AMER2 (APC membrane recruitment protein 2) in Homo sapiens

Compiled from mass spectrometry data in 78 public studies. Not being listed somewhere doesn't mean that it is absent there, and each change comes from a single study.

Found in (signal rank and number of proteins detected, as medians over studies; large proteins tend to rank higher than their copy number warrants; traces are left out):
medulloblastoma tumor	#1000 of 8300 (1 study)
medulloblastoma	#1200 of 7700 (2 studies, 980 to 1500)
entorhinal cortex	#1100 of 4800 (1 study)
brain	#1100 of 4700 (5 studies, 660 to 2000)
iPSC-derived neural cells	#1500 of 8300 (1 study)
hippocampus	#1100 of 4200 (3 studies, 1000 to 1300)
hippocampal graft (Homo sapiens with Mus musculus)	#1500 of 7600 (1 study)
CA1 region of hippocampus	#1300 of 5300 (1 study)
perirhinal cortex	#1300 of 4900 (1 study)
premotor cortex	#1100 of 3700 (1 study)
frontal lobe	#1000 of 3000 (1 study)
motor cortex	#1100 of 3000 (1 study)
prefrontal cortex	#1900 of 8500 (1 study)
white matter	#1200 of 3100 (4 studies, 720 to 2100)
substantia nigra	#1600 of 5000 (2 studies, 1200 to 2000)
cortical plate	#1200 of 2600 (1 study)
D283 Med cells	#2400 of 9600 (1 study)
Ewing sarcoma xenograft tumors (Homo sapiens with Mus musculus)	#1800 of 5600 (1 study)
cerebral cortex	#1800 of 5500 (5 studies, 670 to 2400)
cerebellar cortex	#1000 of 1500 (1 study)
neurons	#2100 of 5800 (1 study)
middle temporal gyrus	#1600 of 3200 (1 study)
sensorimotor cortex	#1600 of 3200 (1 study)
midbrain organoids	#1400 of 2500 (1 study)
glioblastoma	#1900 of 4300 (2 studies, 320 to 3500)
A673 cells	#2200 of 5900 (2 studies, 1500 to 2900)
double-positive cells	#2200 of 5800 (1 study)
cerebellum	#1800 of 3700 (5 studies, 1600 to 2300)
induced neurons	#2600 of 7600 (3 studies, 1500 to 4200)
pluripotent stem cell-derived neurons	#1900 of 4100 (1 study)
temporal cortex	#2100 of 4800 (2 studies, 1700 to 2500)
frontal cortex	#2000 of 4100 (3 studies, 1800 to 2000)
dorsolateral prefrontal cortex	#1600 of 2800 (1 study)
telencephalic organoids	#2400 of 5900 (1 study)
cortical organoids	#2400 of 5400 (2 studies, 1600 to 3100)
temporal lobe	#2000 of 3800 (1 study)
cerebral organoids	#2800 of 7200 (4 studies, 1300 to 4200)
olfactory bulb	#1900 of 3300 (1 study)
iPSC-derived neurons	#2800 of 6800 (4 studies, 2400 to 3800)
parietal cortex	#2100 of 3700 (1 study)
glioblastoma tumor	#2000 of 3100 (1 study)
iPSC-derived neuronal cells	#3200 of 7600 (1 study)
occipital cortex	#2200 of 3800 (1 study)
iPSC-derived cortical neurons	#2800 of 5500 (2 studies, 2700 to 2800)
brainstem	#2400 of 4000 (1 study)
high-grade glioma	#2600 of 4600 (1 study)
neural progenitor cells	#3200 of 5700 (1 study)
brain organoids (Homo sapiens with Oropouche virus)	#3100 of 5200 (1 study)
skeletal muscle	#3200 of 5100 (1 study)
iPSC-derived dopaminergic neurons	#4400 of 8800 (1 study)
Mast97 cells	#4400 of 8700 (1 study)
dentate gyrus	#3400 of 4900 (1 study)
Merkel cell carcinoma xenograft tumor (Homo sapiens with Mus musculus)	#5500 of 11000 (1 study)

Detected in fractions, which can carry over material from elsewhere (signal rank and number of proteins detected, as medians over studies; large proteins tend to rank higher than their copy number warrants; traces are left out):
hippocampus, lysis buffer extract	#340 of 4300 (1 study)
hippocampus, RIPA buffer extract	#410 of 4200 (1 study)
fetal cortex cerebroids, soluble ECM fraction	#610 of 2800 (1 study)
cerebral cortex, synaptoneurosomes	#870 of 5400 (1 study)
retina, RIPA buffer extract	#1000 of 4600 (1 study)
retina, lysis buffer extract	#1000 of 4400 (1 study)
angular gyrus, sarkosyl-insoluble fraction	#1800 of 7500 (1 study)

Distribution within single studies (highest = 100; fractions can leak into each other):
bone cancer cell lines 100, pleura cancer cell lines 9, soft tissue cancer cell lines 4, thyroid cancer cells 1

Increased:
day 25 vs day 0 of differentiation, in human cerebral organoids derived from stem cells: 1.7× (n=4)
day 43 vs day 0 of differentiation, in human cerebral organoids derived from stem cells: 3× (n=4)
day 70 vs day 0 of differentiation, in human cerebral organoids derived from stem cells: 3.6× (n=4)
day 120 vs day 0 of differentiation, in human cerebral organoids derived from stem cells: 3.7× (n=4)
cortical organoids (IDMA medium) vs undifferentiated iPSCs, in 10-week cortical organoids differentiated from human induced pluripotent stem cells vs human induced pluripotent stem cells (UCLiOO017-A-1 line): quantified only in IDMA organoid (n=3)
cortical organoids (BrainPhys medium) vs undifferentiated iPSCs, in 10-week cortical organoids differentiated from human induced pluripotent stem cells vs human induced pluripotent stem cells (UCLiOO017-A-1 line): quantified only in BrainPhys organoid (n=3)
14 days of differentiation (PBS) vs undifferentiated, in human neural stem cells differentiated in culture for 14 days vs human neural stem cells in culture: 3.6× (n=3)
embryoid body differentiation vs undifferentiated stem cells, in embryoid bodies differentiated from human HS980 embryonic stem cells vs human HS980 embryonic stem cells: 2.9× (n=3)
Ngn2-induced neurons (18 days) vs hiPSCs, in human hiPSC-derived Ngn2-induced neurons vs human hiPSCs: 28× (n=2)
day 7 of neuronal induction vs undifferentiated iPSCs, in human iPSC-derived cells carrying doxycycline-inducible NGN2, cultured feeder-free: quantified only in Day 7 neurons (n=3)
day 14 of neuronal induction vs undifferentiated iPSCs, in human iPSC-derived cells carrying doxycycline-inducible NGN2, cultured feeder-free: quantified only in Day 14 neurons (n=3)
day 7 of neuronal differentiation vs undifferentiated iPSCs, in human KOLF2.1J iPSCs differentiated into neurons in culture: 65× (n=5)
day 10 of neuronal differentiation vs undifferentiated iPSCs, in human KOLF2.1J iPSCs differentiated into neurons in culture: 200× (n=5)
day 14 of neuronal differentiation vs undifferentiated iPSCs, in human KOLF2.1J iPSCs differentiated into neurons in culture: 370× (n=5)
day 21 of neuronal differentiation vs undifferentiated iPSCs, in human KOLF2.1J iPSCs differentiated into neurons in culture: 590× (n=5)
day 28 of neuronal differentiation vs undifferentiated iPSCs, in human KOLF2.1J iPSCs differentiated into neurons in culture: 970× (n=5)
day 120 vs day 40 in hSYN1::dTomato+ neurons, in hSYN1::dTomato-positive cells FACS-sorted from telencephalic organoids grown from human H9 dual reporter stem cells: 1.7× (n=3)
day 60 vs day 40, in intact dorsal forebrain-enriched telencephalic organoids grown from human H9 embryonic stem cells: 1.7× (n=3)

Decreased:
doxycycline-induced EWSR1-FLI1 knockdown vs untreated, in human A673 Ewing sarcoma cells with doxycycline-inducible EWSR1-FLI1 shRNA: 6.9× (n=3)
doxycycline-induced EWSR1-FLI1 knockdown vs untreated, in human CHLA-10 Ewing sarcoma cells with doxycycline-inducible EWSR1-FLI1 shRNA: 3.2× (n=3)
doxycycline-induced EWSR1-ERG knockdown vs untreated, in human CHLA-25 Ewing sarcoma cells with doxycycline-inducible EWSR1-ERG shRNA: 2.2× (n=3)
doxycycline-induced EWSR1-FLI1 knockdown vs untreated, in human EW-1 Ewing sarcoma cells with doxycycline-inducible EWSR1-FLI1 shRNA: 2× (n=3)
doxycycline-induced EWSR1-FLI1 knockdown vs untreated, in human EW-22 Ewing sarcoma cells with doxycycline-inducible EWSR1-FLI1 shRNA: 1.8× (n=3)
doxycycline-induced EWSR1-FLI1 knockdown vs untreated, in human EW-24 Ewing sarcoma cells with doxycycline-inducible EWSR1-FLI1 shRNA: 1.6× (n=3)
HSV-1 (MOI 0.1, 5 days) vs mock infection, in human iPSC-derived (KOLF2.1J) neurons differentiated for 21 days: 2.1× (n=3)
HSV-1 (MOI 1, 5 days) vs mock infection, in human iPSC-derived (KOLF2.1J) neurons differentiated for 21 days: 2.6× (n=3)
doxycycline-induced EWSR1-FLI1 knockdown vs untreated, in human MHH-ES-1 Ewing sarcoma cells with doxycycline-inducible EWSR1-FLI1 shRNA: 5.6× (n=3)
doxycycline-induced EWSR1-FLI1 knockdown vs untreated, in human POE Ewing sarcoma cells with doxycycline-inducible EWSR1-FLI1 shRNA: 2.9× (n=3)
doxycycline-induced EWSR1-FLI1 knockdown vs untreated, in human TC-32 Ewing sarcoma cells with doxycycline-inducible EWSR1-FLI1 shRNA: 2.4× (n=3)
etoposide-resistant WERI-ETOR vs parental WERI-RB1, in human WERI-RB1 retinoblastoma cells: 1.7× (n=5)

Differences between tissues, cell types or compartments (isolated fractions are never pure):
density fraction 4 (endo-lysosomal-enriched EVs) vs fraction 1 (plasma membrane-enriched EVs), in extracellular vesicles isolated by density gradient from postmortem brain tissue of individuals with Alzheimer's disease: 3.4× lower (n=8)
density fraction 7 (mitochondria-enriched EVs) vs fraction 4 (endo-lysosomal-enriched EVs), in extracellular vesicles isolated by density gradient from postmortem brain tissue of individuals with Alzheimer's disease: 2.3× lower (n=8)
density fraction 8 vs fraction 1, in extracellular vesicles isolated by density gradient from postmortem brain tissue of individuals with Alzheimer's disease: 10× lower (n=5)
isolated cerebral vessels vs bulk cortical tissue, in cortical brain tissue of healthy adult humans: 20× lower (n=4)
cortical plate vs ventricular zone, in microdissected layers of human developing neocortex: 14× higher (n=4, technical repeats)
hSYN1::dTomato+ neurons vs SOX2::EGFP+ progenitors at day 40, in Homo sapiens: 1.9× higher (n=3)
hSYN1::dTomato+ neurons vs SOX2::EGFP+ progenitors at day 60, in Homo sapiens: 2.1× higher (n=3)
hSYN1::dTomato+ neurons vs SOX2::EGFP+ progenitors at day 90, in Homo sapiens: 1.4× higher (n=3)
hSYN1::dTomato+ neurons vs SOX2::EGFP+ progenitors at day 120, in Homo sapiens: 1.7× higher (n=3)
white matter vs cortex in control brain, in laser-microdissected formalin-fixed post-mortem human brain tissue: 3.7× higher (n=3)